## Proteome of liver from vehicle-treated female lysosomal acid lipase-deficient (Lal-/-) mice (rows 1–208 of 5640)

Livers were taken from female mice lacking lysosomal acid lipase, which hydrolyses cholesteryl esters and triglycerides delivered to lysosomes. Without it these lipids build up in hepatocytes and macrophages, causing an enlarged, fatty and inflamed liver. These animals received only the methylcellulose–poloxamer gavage vehicle daily for three weeks and were sampled after a short fast.

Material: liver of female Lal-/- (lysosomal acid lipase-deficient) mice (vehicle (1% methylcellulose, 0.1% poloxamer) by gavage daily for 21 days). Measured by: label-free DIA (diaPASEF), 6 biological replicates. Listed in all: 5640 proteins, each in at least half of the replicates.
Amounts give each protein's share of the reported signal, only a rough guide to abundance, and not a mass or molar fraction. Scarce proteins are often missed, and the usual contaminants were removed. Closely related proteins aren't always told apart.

Gene name	Protein	Abundance (ppm)
H4c1	Histone H4	11000
Ctsd	Cathepsin D	11000
H2bc14/H2bc9/H2bc18/…	Histone H2B type 1-M	9300
Gapdh	Glyceraldehyde-3-phosphate dehydrogenase	7900
Ldha	L-lactate dehydrogenase A chain	7600
Cps1	Carbamoyl-phosphate synthase [ammonia], mitochondrial	7300
Gstm1	Glutathione S-transferase Mu 1	7200
Psap	Prosaposin	7100
Hbb-b1	Hemoglobin subunit beta-1	6700
Anxa5	Annexin A5	5700
Actg1	Actin, cytoplasmic 2	5400
Ass1	Argininosuccinate synthase	5000
H1-4	Histone H1.4	4800
Adh1	Alcohol dehydrogenase 1	4400
Prdx1	Peroxiredoxin-1	4200
Alb	Albumin	4200
Arg1	Arginase-1	4100
Hspe1	10 kDa heat shock protein, mitochondrial	3900
Hpd	4-hydroxyphenylpyruvate dioxygenase	3900
Ppia	Peptidyl-prolyl cis-trans isomerase A	3800
Pgk1	Phosphoglycerate kinase 1	3700
Gsta3	Glutathione S-transferase A3	3700
Hba	Hemoglobin subunit alpha	3600
Tf	Serotransferrin	3600
Rps16	Small ribosomal subunit protein uS9	3500
Tkt	Transketolase	3400
H3-5/H3c1/H3c2/…	Histone H3.3C	3400
Fabp5	Fatty acid-binding protein 5	3400
Hsp90b1	Endoplasmin	3400
Eef1a1	Elongation factor 1-alpha 1	3300
Acaa2	3-ketoacyl-CoA thiolase, mitochondrial	3300
H1-2	Histone H1.2	3300
Scp2	Sterol carrier protein 2	3200
Bhmt	Betaine--homocysteine S-methyltransferase 1	3200
Pfn1	Profilin-1	3200
Uox	Uricase	3100
Aldob	Fructose-bisphosphate aldolase B	3000
Idh1	Isocitrate dehydrogenase [NADP] cytoplasmic	3000
Mdh1	Malate dehydrogenase, cytoplasmic	3000
H2az1/H2az2	Histone H2A.Z	3000
Vim	Vimentin	3000
Pdia3	Protein disulfide-isomerase A3	2900
H1-5	Histone H1.5	2900
Atp5f1b	ATP synthase F(1) complex catalytic subunit beta, mitochondrial	2900
Ctsb	Cathepsin B	2800
Hmgcs2	Hydroxymethylglutaryl-CoA synthase, mitochondrial	2700
Pkm	Pyruvate kinase PKM	2700
Ahcy	Adenosylhomocysteinase	2600
Apoa1	Apolipoprotein A-I	2600
Aldh2	Aldehyde dehydrogenase, mitochondrial	2500
Gpnmb	Transmembrane glycoprotein NMB	2500
Otc	Ornithine transcarbamylase, mitochondrial	2500
Vat1	Synaptic vesicle membrane protein VAT-1 homolog	2400
Hspa5	Endoplasmic reticulum chaperone BiP	2300
Fabp1	Fatty acid-binding protein, liver	2300
Rpl23a	Large ribosomal subunit protein uL23	2300
Aldh1l1	Cytosolic 10-formyltetrahydrofolate dehydrogenase	2200
Rpl4	Large ribosomal subunit protein uL4	2200
Txn	Thioredoxin	2200
Glud1	Glutamate dehydrogenase 1, mitochondrial	2200
Eno1	Alpha-enolase	2200
Selenbp1	Methanethiol oxidase	2200
Adk	Adenosine kinase	2100
Fbp1	Fructose-1,6-bisphosphatase 1	2100
Msn	Moesin	2100
Cat	Catalase	2100
Lcp1	Plastin-2	2100
Rgn	Regucalcin	2000
Prdx6	Peroxiredoxin-6	2000
Hspa8	Heat shock cognate 71 kDa protein	2000
Fah	Fumarylacetoacetase	2000
Got2	Aspartate aminotransferase, mitochondrial	2000
P4hb	Protein disulfide-isomerase	1900
Slc25a5	ADP/ATP translocase 2	1900
Atp5f1a	ATP synthase F(1) complex subunit alpha, mitochondrial	1900
Rpl7a	Large ribosomal subunit protein eL8	1900
Sod1	Superoxide dismutase [Cu-Zn]	1900
Mat1a	S-adenosylmethionine synthase isoform type-1	1900
Capg	Macrophage-capping protein	1900
Rab7a	Ras-related protein Rab-7a	1800
Rps27a	Ubiquitin-ribosomal protein eS31 fusion protein	1800
Lamp1	Lysosome-associated membrane glycoprotein 1	1800
Tpi1	Triosephosphate isomerase	1800
Tagln2	Transgelin-2	1800
Ugt1a1	UDP-glucuronosyltransferase 1A1	1800
Rida	2-iminobutanoate/2-iminopropanoate deaminase	1800
Fth1	Ferritin heavy chain	1800
Tuba1c	Tubulin alpha-1C chain	1700
Serpina1b	Alpha-1-antitrypsin 1-2	1700
Col1a2	Collagen alpha-2(I) chain	1700
Acox1	Peroxisomal acyl-coenzyme A oxidase 1	1700
Ppib	Peptidyl-prolyl cis-trans isomerase B	1700
Cfl1	Cofilin-1	1700
Gstm3	Glutathione S-transferase Mu 3	1700
Akr1c6	Estradiol 17 beta-dehydrogenase 5	1700
Etfb	Electron transfer flavoprotein subunit beta	1700
Actbl2	Beta-actin-like protein 2	1700
Vdac2	Non-selective voltage-gated ion channel VDAC2	1700
Prdx5	Peroxiredoxin-5, mitochondrial	1600
Csad	Cysteine sulfinic acid decarboxylase	1600
Ctss	Cathepsin S	1600
Ftl1	Ferritin light chain 1	1600
Glo1	Lactoylglutathione lyase	1600
Pygl	Glycogen phosphorylase, liver form	1600
Myl6	Myosin light polypeptide 6	1600
Krt8	Keratin, type II cytoskeletal 8	1600
Pah	Phenylalanine-4-hydroxylase	1600
Hsp90ab1	Heat shock protein HSP 90-beta	1600
Cox4i1	Cytochrome c oxidase subunit 4 isoform 1, mitochondrial	1600
Rplp2	Large ribosomal subunit protein P2	1600
Hadhb	Trifunctional enzyme subunit beta, mitochondrial	1600
Calr	Calreticulin	1600
Rps3	Small ribosomal subunit protein uS3	1600
Arpc4	Actin-related protein 2/3 complex subunit 4	1600
Aldoa	Fructose-bisphosphate aldolase A	1500
Mdh2	Malate dehydrogenase, mitochondrial	1500
Rps9	Small ribosomal subunit protein uS4	1500
Nme2	Nucleoside diphosphate kinase B	1500
Lamp2	Lysosome-associated membrane glycoprotein 2	1500
Acadm	Medium-chain specific acyl-CoA dehydrogenase, mitochondrial	1500
Glyat	Glycine N-acyltransferase	1500
Gstp1	Glutathione S-transferase P 1	1500
Oat	Ornithine aminotransferase, mitochondrial	1400
S100a9	Protein S100-A9	1400
Sord	Sorbitol dehydrogenase	1400
Got1	Aspartate aminotransferase, cytoplasmic	1400
Myh9	Myosin-9	1400
Sec14l2	SEC14-like protein 2	1400
Ces1d	Carboxylesterase 1D	1400
H2ac4/H2ac6/H2ac7/…	Histone H2A type 1-B	1400
Atp5po	ATP synthase peripheral stalk subunit OSCP, mitochondrial	1400
Gstz1	Maleylacetoacetate isomerase	1400
Cox5b	Cytochrome c oxidase subunit 5B, mitochondrial	1400
Lgals1	Galectin-1	1400
Rps19	Small ribosomal subunit protein eS19	1400
Fau	Ubiquitin-like FUBI-ribosomal protein eS30 fusion protein	1400
Esd	S-formylglutathione hydrolase	1300
Prdx2	Peroxiredoxin-2	1300
Arf5	ADP-ribosylation factor 5	1300
Rps23	Small ribosomal subunit protein uS12	1300
Rpl27	Large ribosomal subunit protein eL27	1300
Dbi	Acyl-CoA-binding protein	1300
Acat2	Acetyl-CoA acetyltransferase, cytosolic	1300
Akr1a1	Aldo-keto reductase family 1 member A1	1300
Rpl27a	Large ribosomal subunit protein uL15	1300
Rap1b	Ras-related protein Rap-1b	1200
Cyb5a	Cytochrome b5	1200
Aldh9a1	4-trimethylaminobutyraldehyde dehydrogenase	1200
Aldh6a1	Methylmalonate-semialdehyde/malonate-semialdehyde dehydrogenase [acylating], mitochondrial	1200
Prelp	Prolargin	1200
Eef2	Elongation factor 2	1200
Lgals3	Galectin-3	1200
Krt18	Keratin, type I cytoskeletal 18	1200
Hspd1	60 kDa heat shock protein, mitochondrial	1200
Gdi2	Rab GDP dissociation inhibitor beta	1200
Fasn	Fatty acid synthase	1200
Bdh1	D-beta-hydroxybutyrate dehydrogenase, mitochondrial	1200
Anxa4	Annexin A4	1200
Anxa1	Annexin A1	1200
Eif4a1	Eukaryotic initiation factor 4A-I	1200
Nme1	Nucleoside diphosphate kinase A	1200
Mtarc2	Mitochondrial amidoxime reducing component 2	1200
Sult1a1	Sulfotransferase 1A1	1200
Fkbp2	Peptidyl-prolyl cis-trans isomerase FKBP2	1200
Aco2	Aconitate hydratase, mitochondrial	1200
Gnai2	Guanine nucleotide-binding protein G(i) subunit alpha-2	1200
Trap1	Heat shock protein 75 kDa, mitochondrial	1200
Rpl9	Large ribosomal subunit protein uL6	1200
Rpl11	Large ribosomal subunit protein uL5	1200
Anxa6	Annexin A6	1100
Rps25	Small ribosomal subunit protein eS25	1100
Tubb2a	Tubulin beta-2A chain	1100
Flna	Filamin-A	1100
Pgd	6-phosphogluconate dehydrogenase, decarboxylating	1100
Pgrmc1	Membrane-associated progesterone receptor component 1	1100
Ddost	Dolichyl-diphosphooligosaccharide--protein glycosyltransferase 48 kDa subunit	1100
Anxa2	Annexin A2	1100
Acat1	Acetyl-CoA acetyltransferase, mitochondrial	1100
Rps12	Small ribosomal subunit protein eS12	1100
Rpl24	Large ribosomal subunit protein eL24	1100
Decr1	2,4-dienoyl-CoA reductase [(3E)-enoyl-CoA-producing], mitochondrial	1100
Prdx3	Thioredoxin-dependent peroxide reductase, mitochondrial	1100
Anxa3	Annexin A3	1100
Qdpr	Dihydropteridine reductase	1100
Rps7	Small ribosomal subunit protein eS7	1100
Rps18	Small ribosomal subunit protein uS13	1100
H1-1	Histone H1.1	1100
Rpl28	Large ribosomal subunit protein eL28	1100
Aldh1a1	Aldehyde dehydrogenase 1A1	1100
Cndp2	Cytosolic non-specific dipeptidase	1000
Cyp3a11	Cytochrome P450 3A11	1000
Ppa1	Inorganic pyrophosphatase	1000
Tubb5	Tubulin beta-5 chain	1000
Rps3a	Small ribosomal subunit protein eS1	1000
Cstb	Cystatin-B	1000
Rpl7	Large ribosomal subunit protein uL30	1000
Rps13	Small ribosomal subunit protein uS15	1000
Tpm1	Tropomyosin alpha-1 chain	1000
Capzb	F-actin-capping protein subunit beta	1000
Rpl26	Large ribosomal subunit protein uL24	1000
Hprt1	Hypoxanthine-guanine phosphoribosyltransferase	1000
Gpx1	Glutathione peroxidase 1	990
Cyp2e1	Cytochrome P450 2E1	990
Macroh2a1	Core histone macro-H2A.1	990
Acaa1a	3-ketoacyl-CoA thiolase A, peroxisomal	980
Ywhab	14-3-3 protein beta/alpha	980
Hnrnpa2b1	Heterogeneous nuclear ribonucleoproteins A2/B1	970
Ehhadh	Peroxisomal bifunctional enzyme	970

Alongside hepatocyte enzymes such as carbamoyl-phosphate synthase, argininosuccinate synthase and arginase-1, lysosomal and macrophage proteins rank high: cathepsins D and B, prosaposin and GPNMB. This fits the lipid-laden macrophages that accumulate in this disease. Hemoglobin chains come from blood retained in the tissue.